LOC100802347, Uncharacterized protein in Glycine max

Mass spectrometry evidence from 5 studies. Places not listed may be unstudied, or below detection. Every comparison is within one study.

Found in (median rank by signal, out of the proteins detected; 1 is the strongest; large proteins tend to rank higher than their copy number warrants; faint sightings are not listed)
* root	no. 590 of 5500 (1 study)
* leaf	no. 530 of 1900 (3 studies, 430 to 700)
* radicle	no. 780 of 3100 (1 study)